Title: Importin subunit alpha (LOC100359600) in Rattus norvegicus

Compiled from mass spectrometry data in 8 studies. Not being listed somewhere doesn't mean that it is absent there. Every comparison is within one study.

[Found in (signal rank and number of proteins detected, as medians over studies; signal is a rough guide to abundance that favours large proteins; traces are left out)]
• heart primordium — #680 of 7200 (1 study)
• primitive heart tube — #1100 of 7100 (1 study)
• thymus — #830 of 3800 (1 study)
• PC12 cells — #880 of 3600 (1 study)
• cardiomyocytes — #1100 of 5500 (1 study)
• heart — #2500 of 5500 (2 studies, 2400 to 2500)

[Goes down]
• rat INS-1E insulinoma cells | thapsigargin 200 nM (16 h) vs untreated | 2.3x (n=2)
• rat INS-1E insulinoma cells | thapsigargin 200 nM (24 h) vs untreated | 2.5x (n=2)
• membrane-enriched fraction of rat L6 myoblast cell line differentiated into myotubes | 3 days of differentiation vs undifferentiated myoblasts | 1.8x (n=3)
• membrane-enriched fraction of rat L6 myoblast cell line differentiated into myotubes | 7-day myotubes vs undifferentiated myoblasts | 1.6x (n=3)